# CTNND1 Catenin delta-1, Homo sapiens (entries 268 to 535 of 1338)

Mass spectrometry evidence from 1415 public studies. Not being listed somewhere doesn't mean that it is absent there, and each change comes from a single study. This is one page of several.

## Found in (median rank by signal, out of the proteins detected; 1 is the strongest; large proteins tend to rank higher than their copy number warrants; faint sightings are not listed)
• iris [no. 450 of 2800 (1 study)]
• proximal colon [no. 340 of 1600 (1 study)]
• HFFF-TERT fibroblasts (Homo sapiens with Vaccinia virus) [no. 720 of 6900 (2 studies, 230 to 1200)]
• HSC-6 cells [no. 490 of 3200 (1 study)]
• jejunal mucosa [no. 690 of 6400 (1 study)]
• A549 cells (Homo sapiens with Severe acute respiratory syndrome coronavirus 2) [no. 550 of 4100 (4 studies, 270 to 1000)]
• aortic smooth muscle cells [no. 630 of 5300 (1 study)]
• liver spheroids [no. 530 of 3700 (2 studies, 480 to 580)]
• HFFF-TERT fibroblasts [no. 730 of 6900 (2 studies, 240 to 1200)]
• fibroblasts [no. 670 of 5700 (6 studies, 310 to 910)]
• colorectal adenoma [no. 630 of 5200 (2 studies, 550 to 720)]
• midbrain organoids [no. 590 of 4400 (2 studies, 480 to 690)]
• COR-L24 cells [no. 820 of 8500 (1 study)]
• patient-derived tumoroids [no. 720 of 6600 (1 study)]
• ARPE-19 cells [no. 720 of 6600 (2 studies, 310 to 1100)]
• HPNE cells [no. 630 of 4900 (1 study)]
• Mast97 cells [no. 840 of 8700 (1 study)]
• stem cell-derived cerebral organoids [no. 670 of 5600 (1 study)]
• RCC4 cells [no. 720 of 6300 (1 study)]
• gingiva [no. 340 of 1400 (1 study)]
• spleen [no. 520 of 3200 (1 study)]
• prefrontal cortex [no. 840 of 8500 (1 study)]
• NBL-S cells [no. 570 of 3900 (1 study)]
• premotor cortex [no. 550 of 3700 (1 study)]
• fibroblasts (Homo sapiens with human cytomegalovirus) [no. 740 of 6600 (1 study)]
• DAOY cells [no. 710 of 5900 (2 studies, 690 to 720)]
• jejunal enteroids [no. 750 of 6700 (1 study)]
• SW620 cells [no. 650 of 5000 (6 studies, 500 to 1200)]
• SW480 and SW620 cells [no. 560 of 3700 (1 study)]
• medulloblastoma [no. 810 of 7700 (2 studies, 590 to 1000)]
• distal colon [no. 360 of 1600 (1 study)]
• PC-3 cells [no. 660 of 5200 (9 studies, middle half 580 to 880)]
• LS174T cells [no. 720 of 6000 (1 study)]
• UM-UC-3 cells [no. 600 of 4100 (2 studies, 370 to 820)]
• BT-549 cells [no. 710 of 5900 (4 studies, 420 to 1000)]
• dermal microvascular endothelial cells [no. 760 of 6700 (2 studies, 670 to 840)]
• HEK293A cells [no. 610 of 4400 (1 study)]
• trigeminal ganglion [no. 440 of 2300 (1 study)]
• urothelial tumor cells [no. 570 of 3700 (1 study)]
• RH36 cells [no. 610 of 4300 (1 study)]
• induced neurons [no. 710 of 5900 (5 studies, 320 to 1300)]
• Hs 766T cells [no. 460 of 2400 (2 studies, 410 to 500)]
• lung [no. 520 of 3100 (11 studies, middle half 360 to 550)]
• prostate tumor xenograft [no. 360 of 1500 (1 study)]
• embryo [no. 320 of 1200 (1 study)]
• BT-20 cells [no. 730 of 6000 (2 studies, 330 to 1100)]
• DLD-1 cells [no. 580 of 3800 (9 studies, middle half 380 to 790)]
• nasal mucosa [no. 600 of 4000 (1 study)]
• endometrium [no. 590 of 4000 (1 study)]
• tonsil [no. 670 of 5000 (1 study)]
• SF188 cells [no. 500 of 2800 (1 study)]
• AsPC-1 cells [no. 600 of 4000 (3 studies, 440 to 650)]
• U251 cells [no. 700 of 5400 (3 studies, 350 to 1800)]
• RPTEC/TERT1 cells [no. 550 of 3300 (2 studies, 530 to 560)]
• RD cells [no. 830 of 7700 (2 studies, 630 to 1000)]
• CHME3 cells [no. 580 of 3800 (1 study)]
• pericytes (Homo sapiens with Severe acute respiratory syndrome coronavirus 2) [no. 770 of 6500 (1 study)]
• hCMEC/D3 cells [no. 710 of 5500 (2 studies, 670 to 740)]
• BT-474 cells [no. 730 of 5800 (4 studies, 440 to 2000)]
• thyroid gland [no. 600 of 4000 (3 studies, 520 to 810)]
• MRC-5 cells [no. 570 of 3500 (3 studies, 160 to 1300)]
• breast tumor [no. 580 of 3700 (8 studies, middle half 430 to 780)]
• Ishikawa cells [no. 710 of 5400 (2 studies, 410 to 1000)]
• lung airway cells [no. 370 of 1500 (1 study)]
• mesangial cells [no. 800 of 6800 (1 study)]
• keratinocytes [no. 620 of 4100 (6 studies, 28 to 1100)]
• cardiac organoids [no. 710 of 5200 (2 studies, 390 to 1000)]
• glioblastoma tumor [no. 550 of 3100 (1 study)]
• NLF cells [no. 590 of 3600 (1 study)]
• anterior lens capsule [no. 730 of 5500 (1 study)]
• HGEK-16 gingival keratinocytes [no. 550 of 3100 (1 study)]
• AC16 cells (Homo sapiens with Severe acute respiratory syndrome coronavirus 2) [no. 660 of 4400 (1 study)]
• 22Rv1 cells [no. 710 of 5000 (8 studies, middle half 470 to 890)]
• pericytes (Homo sapiens with Human immunodeficiency virus 1 with Severe acute respiratory syndrome coronavirus 2) [no. 810 of 6500 (1 study)]
• T24 cells [no. 760 of 5700 (3 studies, 610 to 970)]
• Patu-T cells [no. 530 of 2800 (1 study)]
• KG-1a cells [no. 780 of 6000 (1 study)]
• cerebral organoids [no. 740 of 5400 (9 studies, middle half 450 to 1200)]
• skin [no. 570 of 3200 (12 studies, middle half 460 to 740)]
• DU145 cells [no. 800 of 6200 (2 studies, 570 to 1000)]
• 1411H cells [no. 470 of 2100 (1 study)]
• A375 cells [no. 790 of 5900 (14 studies, middle half 690 to 1200)]
• LN-229 cells [no. 550 of 2900 (1 study)]
• differentiated neurons [no. 590 of 3200 (1 study)]
• HepG2 cells [no. 800 of 6000 (20 studies, middle half 580 to 1100)]
• NCI-H2030 cells [no. 780 of 5600 (2 studies, 620 to 930)]
• 293T cells (Homo sapiens with Severe acute respiratory syndrome coronavirus 2) [no. 910 of 7600 (1 study)]
• KM12C cells [no. 860 of 6800 (1 study)]
• prostate [no. 520 of 2500 (4 studies, 430 to 1300)]
• bone marrow mesenchymal stromal cells [no. 730 of 4800 (2 studies, 620 to 830)]
• WPMY-1 cells [no. 580 of 3100 (1 study)]
• telencephalic organoids [no. 810 of 5900 (1 study)]
• HGEK-16 gingival keratinocytes (Homo sapiens with Aggregatibacter aphrophilus with Aggregatibacter actinomycetemcomitans) [no. 610 of 3300 (1 study)]
• iPSC-derived cardiomyocytes [no. 720 of 4600 (8 studies, middle half 470 to 800)]
• mesenchymal stem cells [no. 730 of 4800 (4 studies, 240 to 1200)]
• iPSC-derived cortical neurons [no. 780 of 5500 (2 studies, 540 to 1000)]
• H1975 cells [no. 580 of 3000 (1 study)]
• synovial fibroblasts [no. 680 of 4100 (2 studies, 650 to 710)]
• ECRF24 cells [no. 610 of 3300 (1 study)]
• kidney organoids [no. 660 of 3800 (2 studies, 450 to 880)]
• stem cell-derived cardiomyocyte aggregates [no. 670 of 4000 (1 study)]
• A1847 cells [no. 710 of 4400 (1 study)]
• umbilical vein endothelial cells [no. 690 of 4100 (6 studies, 320 to 840)]
• HFF-1 cells [no. 740 of 4700 (4 studies, 530 to 1100)]
• NT2 cells [no. 840 of 6100 (2 studies, 620 to 1100)]
• WM239A cells [no. 920 of 7200 (1 study)]
• head and neck squamous cell carcinoma tumor [no. 1000 of 9200 (1 study)]
• Ewing sarcoma xenograft tumors (Homo sapiens with Mus musculus) [no. 810 of 5600 (1 study)]
• GAMG cells [no. 910 of 7000 (2 studies, 750 to 1100)]
• GP2d cells [no. 860 of 6200 (1 study)]
• entorhinal cortex [no. 760 of 4800 (1 study)]
• kidney [no. 600 of 3100 (8 studies, middle half 440 to 920)]
• Flp-In T-REx 293 cells [no. 1000 of 8300 (1 study)]
• MAST109 cells [no. 1000 of 8700 (1 study)]
• SK-BR-3 cells [no. 830 of 5600 (3 studies, 630 to 1100)]
• epithelium overlying fibroblastic foci [no. 560 of 2500 (1 study)]
• NCH82 cells [no. 570 of 2600 (1 study)]
• HCC1937 cells [no. 710 of 4100 (1 study)]
• KGN cells [no. 710 of 4100 (3 studies, 420 to 840)]
• granulosa cells [no. 710 of 4000 (4 studies, 350 to 1200)]
• WaGa cells (Homo sapiens with Merkel cell polyomavirus) [no. 720 of 4200 (1 study)]
• SK-N-SH cells [no. 650 of 3300 (1 study)]
• iPSC-derived neurons [no. 930 of 6800 (6 studies, 280 to 1200)]
• SK-MEL-239 cells [no. 770 of 4700 (1 study)]
• MDA-MB-231-LM2 cells [no. 850 of 5600 (1 study)]
• hepatocytes [no. 680 of 3500 (7 studies, 440 to 990)]
• breast lobules [no. 340 of 900 (1 study)]
• UPMD2 cells [no. 640 of 3200 (1 study)]
• HFF-1 cells (Homo sapiens with Human betaherpesvirus 5) [no. 810 of 5100 (1 study)]
• medulloblastoma tumor [no. 1000 of 8300 (1 study)]
• MCF10A cells [no. 670 of 3400 (11 studies, middle half 590 to 860)]
• pluripotent stem cells [no. 860 of 5600 (1 study)]
• iPSC-derived cardiomyocyte differentiation culture [no. 760 of 4400 (1 study)]
• neural stem cells [no. 1100 of 8400 (2 studies, 720 to 1400)]
• exocrine pancreas parenchyma [no. 570 of 2500 (1 study)]
• neural stem cell spheroids [no. 600 of 2600 (1 study)]
• glomeruli [no. 460 of 1600 (3 studies, 340 to 700)]
• SUM159PT cells [no. 870 of 5600 (6 studies, 550 to 1700)]
• H1792 cells [no. 630 of 2900 (1 study)]
• glomerulus [no. 500 of 1800 (5 studies, 260 to 840)]
• brainstem organoids [no. 640 of 3000 (1 study)]
• HGEK-16 gingival keratinocytes (Homo sapiens with Aggregatibacter aphrophilus) [no. 680 of 3300 (1 study)]
• breast cell lines [no. 570 of 2300 (1 study)]
• SW480 cells [no. 950 of 6500 (9 studies, middle half 680 to 1300)]
• liver [no. 810 of 4700 (21 studies, middle half 640 to 1000)]
• cholangiocytes [no. 1000 of 7500 (1 study)]
• LM3 cells [no. 860 of 5300 (1 study)]
• HGEK-16 gingival keratinocytes (Homo sapiens with Aggregatibacter actinomycetemcomitans) [no. 690 of 3300 (1 study)]
• PeTa cells [no. 720 of 3700 (1 study)]
• Caki-1 cells [no. 630 of 2800 (2 studies, 500 to 750)]
• pancreatic stroma [no. 540 of 2000 (1 study)]
• K029A cells [no. 970 of 6600 (1 study)]
• dental pulp stem cells [no. 790 of 4400 (1 study)]
• CHLA-266 cells [no. 630 of 2700 (1 study)]
• C3A cells [no. 700 of 3400 (1 study)]
• pancreatic cancer cells [no. 1000 of 7000 (2 studies, 540 to 1500)]
• ventricular zone [no. 610 of 2600 (1 study)]
• prostate cancer cells [no. 810 of 4500 (4 studies, 360 to 1100)]
• Tig120 fibroblasts [no. 710 of 3500 (1 study)]
• myoblasts (Homo sapiens with Zika virus) [no. 690 of 3300 (1 study)]
• JHOC-5 cells [no. 1000 of 6900 (2 studies, 610 to 1400)]
• maternal-fetal contact region [no. 420 of 1200 (1 study)]
• urinary bladder [no. 670 of 3100 (2 studies, 260 to 1100)]
• DKFZ-BT40 cells [no. 910 of 5600 (1 study)]
• HAP1 cells [no. 1000 of 7000 (12 studies, middle half 550 to 1300)]
• A549-ACE2 cells [no. 920 of 5700 (3 studies, 360 to 960)]
• hepatocyte-like cells [no. 700 of 3300 (1 study)]
• A673 cells [no. 940 of 5900 (2 studies, 420 to 1500)]
• KM12SM cells [no. 1000 of 6700 (1 study)]
• perirhinal cortex [no. 860 of 4900 (1 study)]
• A549-ACE2 cells (Homo sapiens with Severe acute respiratory syndrome coronavirus 2) [no. 930 of 5700 (3 studies, 380 to 940)]
• pericytes [no. 1000 of 6500 (1 study)]
• A549-ACE2 cells (Homo sapiens with Severe acute respiratory syndrome-related coronavirus) [no. 930 of 5700 (1 study)]
• SK-N-SH cells (Homo sapiens with Japanese encephalitis virus) [no. 700 of 3200 (1 study)]
• RPE1 cells [no. 680 of 3000 (5 studies, 480 to 1200)]
• Expi293F cells [no. 720 of 3400 (1 study)]
• olfactory neuroepithelial cells [no. 670 of 2900 (1 study)]
• ES-2 cells [no. 860 of 4800 (1 study)]
• KCNR cells [no. 1200 of 8700 (1 study)]
• hippocampal graft (Homo sapiens with Mus musculus) [no. 1100 of 7600 (1 study)]
• MNT-1 cells [no. 960 of 5800 (2 studies, 760 to 1200)]
• intestine [no. 620 of 2400 (2 studies, 450 to 780)]
• cardiac microtissue [no. 730 of 3300 (1 study)]
• MFM223 and MDA-MB-231 cells [no. 1100 of 6900 (1 study)]
• MDA-MB-415 cells [no. 820 of 4000 (1 study)]
• breast [no. 620 of 2300 (6 studies, 280 to 1600)]
• podocytes [no. 670 of 2700 (2 studies, 540 to 790)]
• oral squamous cell carcinoma tissue [no. 530 of 1700 (1 study)]
• paraganglioma [no. 760 of 3500 (1 study)]
• coronary artery smooth muscle cells [no. 780 of 3600 (2 studies, 690 to 860)]
• NCI-H1975 cells [no. 960 of 5500 (2 studies, 610 to 1300)]
• ACHN cells [no. 770 of 3400 (1 study)]
• HCA2 fibroblasts [no. 580 of 2000 (1 study)]
• DKFZ-BT66 cells [no. 1000 of 5700 (1 study)]
• OCI-AML3 cells [no. 1000 of 6000 (1 study)]
• SH-SY5Y cells [no. 1100 of 7300 (14 studies, middle half 900 to 1300)]
• OVCAR-8 cells [no. 1000 of 6000 (3 studies, 900 to 1600)]
• AC16 cells [no. 1100 of 6500 (2 studies, 990 to 1200)]
• U2OS cells [no. 930 of 4800 (20 studies, middle half 730 to 1200)]
• H226 cells [no. 750 of 3100 (1 study)]
• myospheres [no. 670 of 2500 (1 study)]
• adrenal medulla [no. 660 of 2400 (1 study)]
• brain organoids (Homo sapiens with Oropouche virus) [no. 980 of 5200 (1 study)]
• saliva [no. 470 of 1200 (1 study)]
• differentiated neural progenitor cells [no. 1000 of 5900 (1 study)]
• skin fibroblasts [no. 850 of 3900 (8 studies, middle half 720 to 890)]
• SK-N-SH cells (Homo sapiens with West Nile virus) [no. 770 of 3200 (1 study)]
• iPSC-derived podocytes [no. 800 of 3400 (1 study)]
• neural progenitor cells [no. 860 of 4000 (6 studies, 520 to 1000)]
• amniotic fluid cells [no. 710 of 2700 (1 study)]
• right atrium [no. 990 of 5200 (2 studies, 750 to 1200)]
• A431 cells [no. 1100 of 6200 (4 studies, 850 to 1300)]
• frontal cortex [no. 800 of 3300 (3 studies, 680 to 2400)]
• Caki-2 cells [no. 790 of 3300 (1 study)]
• SK-N-BE(2) cells (Homo sapiens with Human alphaherpesvirus 3) [no. 1000 of 5600 (1 study)]
• QH cells [no. 830 of 3500 (1 study)]
• HFF-1 cells (Homo sapiens with Monkeypox virus) [no. 770 of 3000 (1 study)]
• bronchoalveolar lavage fluid [no. 960 of 4600 (1 study)]
• 293T cells [no. 1000 of 5400 (2 studies, 910 to 1200)]
• heart left ventricle [no. 930 of 4300 (4 studies, 690 to 1700)]
• CuFi-5 cells [no. 860 of 3700 (1 study)]
• foreskin fibroblasts [no. 780 of 3000 (3 studies, 430 to 900)]
• OV81.2 cells [no. 1200 of 7200 (1 study)]
• bone marrow stromal cells [no. 760 of 2800 (2 studies, 720 to 800)]
• pancreatic cancer cell lines [no. 850 of 3500 (1 study)]
• adipose-derived stem cells [no. 800 of 3100 (1 study)]
• dermal fibroblasts [no. 1100 of 5300 (10 studies, middle half 660 to 1200)]
• OE19 cells [no. 820 of 3200 (1 study)]
• HK-2 cells (Homo sapiens with Severe acute respiratory syndrome coronavirus 2) [no. 950 of 4300 (1 study)]
• HEL92.1.7 cells [no. 1100 of 5800 (1 study)]
• WI-38 cells [no. 730 of 2500 (1 study)]
• 2102Ep cells [no. 820 of 3200 (1 study)]
• myoblasts [no. 750 of 2700 (2 studies, 690 to 810)]
• MDA-MB-231 cells [no. 970 of 4500 (37 studies, middle half 810 to 1200)]
• HCT-15 cells [no. 1100 of 5900 (2 studies, 930 to 1300)]
• Panc-1 cells [no. 1100 of 5600 (8 studies, middle half 500 to 1100)]
• MKL-1 cells (Homo sapiens with Merkel cell polyomavirus) [no. 920 of 3900 (1 study)]
• RMG-1 cells [no. 740 of 2500 (1 study)]
• WM-266-4 cells [no. 730 of 2500 (1 study)]
• HFE cells [no. 600 of 1700 (1 study)]
• frontal lobe [no. 800 of 3000 (1 study)]
• SD-1 cells [no. 1100 of 5700 (1 study)]
• U-87 MG cells [no. 1100 of 5200 (4 studies, 810 to 1500)]
• Huh7 cells (Homo sapiens with Dengue virus) [no. 640 of 1800 (1 study)]
• thyroid [no. 660 of 1900 (3 studies, 170 to 830)]
• bone marrow stromal stem cells [no. 910 of 3700 (1 study)]
• SK-MEL-147 cells [no. 1300 of 8000 (1 study)]
• hepatic progenitor cells [no. 880 of 3400 (1 study)]
• MIA PaCa-2 cells [no. 1100 of 5100 (13 studies, middle half 870 to 1200)]
• CHP-212 cells [no. 660 of 1900 (1 study)]
• iPSC-derived skeletal muscle cells [no. 520 of 1200 (1 study)]
• melanoma [no. 1300 of 7300 (3 studies, 690 to 1700)]
• SKM-1 cells [no. 1200 of 6000 (1 study)]
• MCF-7 cells [no. 1000 of 4600 (33 studies, middle half 790 to 1300)]
• glioblastoma cells [no. 930 of 3600 (7 studies, 510 to 1800)]
• LPS141 cells [no. 1300 of 6600 (1 study)]
• SK-MEL-28 cells [no. 1300 of 7000 (2 studies, 1000 to 1600)]
• MDA-MB-435 cells [no. 700 of 2000 (1 study)]
• mammary xenograft tumor (Homo sapiens with Mus musculus) [no. 1400 of 8100 (1 study)]
• H1299 cells [no. 1300 of 7300 (3 studies, 1100 to 2100)]
• endometrial organoids [no. 510 of 1100 (1 study)]
• QBI-293 cells [no. 1300 of 7000 (1 study)]
• Merkel cell carcinoma xenograft tumor (Homo sapiens with Mus musculus) [no. 1600 of 11000 (1 study)]
• hepatocyte spheroids [no. 900 of 3200 (3 studies, 850 to 980)]
• HEK293T cells [no. 1200 of 5300 (46 studies, middle half 890 to 1400)]
• trophectoderm stem cells [no. 880 of 3000 (1 study)]
• CA1 region of hippocampus [no. 1200 of 5300 (1 study)]
• cultured cancer cells [no. 1500 of 8300 (1 study)]